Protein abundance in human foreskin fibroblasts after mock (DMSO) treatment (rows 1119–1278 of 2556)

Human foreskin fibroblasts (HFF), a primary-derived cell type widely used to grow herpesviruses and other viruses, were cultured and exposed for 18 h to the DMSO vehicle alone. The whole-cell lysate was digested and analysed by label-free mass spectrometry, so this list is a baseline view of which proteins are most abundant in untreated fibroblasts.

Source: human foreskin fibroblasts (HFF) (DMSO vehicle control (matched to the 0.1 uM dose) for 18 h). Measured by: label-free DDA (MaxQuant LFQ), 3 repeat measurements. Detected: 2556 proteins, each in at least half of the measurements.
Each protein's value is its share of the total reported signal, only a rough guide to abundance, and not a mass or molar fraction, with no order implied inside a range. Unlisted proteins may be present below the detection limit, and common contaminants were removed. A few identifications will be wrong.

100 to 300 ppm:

| gene name | protein name |
| --- | --- |
| ABCE1 | ATP-binding cassette sub-family E member 1 |
| ACAA2 | 3-ketoacyl-CoA thiolase, mitochondrial |
| ACTL6A | Actin-like protein 6A |
| ADAR | Double-stranded RNA-specific adenosine deaminase |
| ADSL | Adenylosuccinate lyase |
| ADSS2 | Adenylosuccinate synthetase isozyme 2 |
| AIMP1 | Aminoacyl tRNA synthase complex-interacting multifunctional protein 1 |
| AKR7A2 | Aflatoxin B1 aldehyde reductase member 2 |
| ALDH18A1 | Delta-1-pyrroline-5-carboxylate synthase |
| ALDH1B1 | Aldehyde dehydrogenase X, mitochondrial |
| ALDH9A1 | 4-trimethylaminobutyraldehyde dehydrogenase |
| ARPC5L | Actin-related protein 2/3 complex subunit 5-like protein |
| ATAD3A/ATAD3B | ATPase family AAA domain-containing protein 3A |
| ATP5MF | ATP synthase F(0) complex subunit f, mitochondrial |
| ATP5PF | ATP synthase peripheral stalk subunit F6, mitochondrial |
| ATP6V0D1 | V-type proton ATPase subunit d 1 |
| ATP6V1F | V-type proton ATPase subunit F |
| ATXN2L | Ataxin-2-like protein |
| BZW1 | eIF5-mimic protein 2 |
| CAD | Multifunctional protein CAD |
| CARM1 | Histone-arginine methyltransferase CARM1 |
| CAT | Catalase |
| CCAR2 | Cell cycle and apoptosis regulator protein 2 |
| CCDC47 | PAT complex subunit CCDC47 |
| CNPY2 | Protein canopy homolog 2 |
| COMMD9 | COMM domain-containing protein 9 |
| COPS8 | COP9 signalosome complex subunit 8 |
| CSDE1 | Cold shock domain-containing protein E1 |
| CSNK2A1/CSNK2A3 | Casein kinase II subunit alpha |
| CSPG4 | Chondroitin sulfate proteoglycan 4 |
| CTHRC1 | Collagen triple helix repeat-containing protein 1 |
| CTSZ | Cathepsin Z |
| CYB5R2 | NADH-cytochrome b5 reductase 2 |
| DAB2 | Disabled homolog 2 |
| DDRGK1 | DDRGK domain-containing protein 1 |
| DNM2 | Dynamin-2 |
| DNPEP | Aspartyl aminopeptidase |
| DRAP1 | Dr1-associated corepressor |
| DUSP3 | Dual specificity protein phosphatase 3 |
| DUT | Deoxyuridine 5'-triphosphate nucleotidohydrolase, mitochondrial |
| DYNLRB1 | Dynein light chain roadblock-type 1 |
| EIF2AK2 | Interferon-induced, double-stranded RNA-activated protein kinase |
| EIF3J | Eukaryotic translation initiation factor 3 subunit J |
| ERLIN1 | Erlin-1 |
| ETFB | Electron transfer flavoprotein subunit beta |
| FGF2 | Fibroblast growth factor 2 |
| FKBP11 | Peptidyl-prolyl cis-trans isomerase FKBP11 |
| FXR1 | RNA-binding protein FXR1 |
| GART | Trifunctional purine biosynthetic protein adenosine-3 |
| GBP1 | Guanylate-binding protein 1 |
| GIGYF1 | GRB10-interacting GYF protein 1 |
| GIPC1 | PDZ domain-containing protein GIPC1 |
| GMFB | Glia maturation factor beta |
| GNA11 | Guanine nucleotide-binding protein subunit alpha-11 |
| GPC1 | Glypican-1 |
| GPX7 | Glutathione peroxidase 7 |
| GREM1 | Gremlin-1 |
| HADH | Hydroxyacyl-coenzyme A dehydrogenase, mitochondrial |
| HCFC1 | Host cell factor 1 |
| HDGFL2 | Hepatoma-derived growth factor-related protein 2 |
| HEBP2 | Heme-binding protein 2 |
| HIP1 | Huntingtin-interacting protein 1 |
| HK1 | Hexokinase-1 |
| HMGB3 | High mobility group protein B3 |
| HSBP1 | Heat shock factor-binding protein 1 |
| IARS2 | Isoleucine--tRNA ligase, mitochondrial |
| IFIT5 | Interferon-induced protein with tetratricopeptide repeats 5 |
| IGF2BP2 | Insulin-like growth factor 2 mRNA-binding protein 2 |
| IGFBP7 | Insulin-like growth factor-binding protein 7 |
| ISG15 | Ubiquitin-like protein ISG15 |
| ITGA3 | Integrin alpha-3 |
| IVD | Isovaleryl-CoA dehydrogenase, mitochondrial |
| KPNA2 | Importin subunit alpha-1 |
| MCM4 | DNA replication licensing factor MCM4 |
| MCM7 | DNA replication licensing factor MCM7 |
| MCRIP1 | Mapk-regulated corepressor-interacting protein 1 |
| ME1 | NADP-dependent malic enzyme |
| MMGT1 | ER membrane protein complex subunit 5 |
| MPRIP | Myosin phosphatase Rho-interacting protein |
| MSRB3 | Methionine-R-sulfoxide reductase B3 |
| MTAP | S-methyl-5'-thioadenosine phosphorylase |
| MTX2 | Metaxin-2 |
| MYO1B | Unconventional myosin-Ib |
| NAA15 | N-alpha-acetyltransferase 15, NatA auxiliary subunit |
| NCLN | BOS complex subunit NCLN |
| NDRG1 | Protein NDRG1 |
| NDUFA9 | NADH dehydrogenase [ubiquinone] 1 alpha subcomplex subunit 9, mitochondrial |
| NFIC | Nuclear factor 1 C-type |
| NIBAN1 | Protein Niban 1 |
| NNT | NAD(P) transhydrogenase, mitochondrial |
| NOMO2/NOMO3 | BOS complex subunit NOMO2 |
| NSFL1C | NSFL1 cofactor p47 |
| NT5C2 | Cytosolic purine 5'-nucleotidase |
| PAFAH1B3 | Platelet-activating factor acetylhydrolase IB subunit alpha1 |
| PAK2 | Serine/threonine-protein kinase PAK 2 |
| PARP1 | Poly [ADP-ribose] polymerase 1 |
| PARVA | Alpha-parvin |
| PAWR | PRKC apoptosis WT1 regulator protein |
| PCK2 | Phosphoenolpyruvate carboxykinase [GTP], mitochondrial |
| PDAP1 | 28 kDa heat- and acid-stable phosphoprotein |
| PDHA1 | Pyruvate dehydrogenase E1 component subunit alpha, somatic form, mitochondrial |
| PHLDB1 | Pleckstrin homology-like domain family B member 1 |
| PIP4K2A | Phosphatidylinositol 5-phosphate 4-kinase type-2 alpha |
| PLD3 | 5'-3' exonuclease PLD3 |
| POGLUT3 | Protein O-glucosyltransferase 3 |
| PPP1R18 | Phostensin |
| PPP2R2A | Serine/threonine-protein phosphatase 2A 55 kDa regulatory subunit B alpha isoform |
| PPP5C | Serine/threonine-protein phosphatase 5 |
| PRKRA | Interferon-inducible double-stranded RNA-dependent protein kinase activator A |
| PRPF19 | Pre-mRNA-processing factor 19 |
| PSMD12 | 26S proteasome non-ATPase regulatory subunit 12 |
| PSMD9 | 26S proteasome non-ATPase regulatory subunit 9 |
| PTK7 | Inactive tyrosine-protein kinase 7 |
| PTP4A2 | Protein tyrosine phosphatase type IVA 2 |
| PURA | Transcriptional activator protein Pur-alpha |
| RAB21 | Ras-related protein Rab-21 |
| RBBP4 | Histone-binding protein RBBP4 |
| RCC2 | Protein RCC2 |
| RECQL | ATP-dependent DNA helicase Q1 |
| RTCA | RNA 3'-terminal phosphate cyclase |
| SARNP | SAP domain-containing ribonucleoprotein |
| SARS2 | Serine--tRNA ligase, mitochondrial |
| SCO1 | Protein SCO1 homolog, mitochondrial |
| SEC13 | Protein SEC13 homolog |
| SEC63 | Translocation protein SEC63 homolog |
| SF3B2 | Splicing factor 3B subunit 2 |
| SH3GL1 | Endophilin-A2 |
| SH3GLB1 | Endophilin-B1 |
| SHROOM3 | Protein Shroom3 |
| SNRPD3 | Small nuclear ribonucleoprotein Sm D3 |
| SNRPF | Small nuclear ribonucleoprotein F |
| SNX1 | Sorting nexin-1 |
| SNX12 | Sorting nexin-12 |
| SNX18 | Sorting nexin-18 |
| SNX9 | Sorting nexin-9 |
| SORBS3 | Vinexin |
| SRRM2 | Serine/arginine repetitive matrix protein 2 |
| SSBP1 | Single-stranded DNA-binding protein, mitochondrial |
| STAT3 | Signal transducer and activator of transcription 3 |
| SUGT1 | Protein SGT1 homolog |
| SUMO1 | Small ubiquitin-related modifier 1 |
| TBL2 | Transducin beta-like protein 2 |
| TFRC | Transferrin receptor protein 1 |
| TIPRL | TIP41-like protein |
| TM9SF3 | Transmembrane 9 superfamily member 3 |
| TMX4 | Thioredoxin-related transmembrane protein 4 |
| TNPO1 | Transportin-1 |
| TOMM70 | Mitochondrial import receptor subunit TOM70 |
| TRA2B | Transformer-2 protein homolog beta |
| TRIOBP | TRIO and F-actin-binding protein |
| TTLL12 | Tubulin--tyrosine ligase-like protein 12 |
| U2AF2 | Splicing factor U2AF 65 kDa subunit |
| UAP1L1 | UDP-N-acetylhexosamine pyrophosphorylase-like protein 1 |
| UBQLN1 | Ubiquilin-1 |
| UBXN1 | UBX domain-containing protein 1 |
| UPF1 | Regulator of nonsense transcripts 1 |
| UQCRC1 | Cytochrome b-c1 complex subunit 1, mitochondrial |
| USP7 | Ubiquitin carboxyl-terminal hydrolase 7 |
| VPS4B | Vacuolar protein sorting-associated protein 4B |
| YKT6 | Synaptobrevin homolog YKT6 |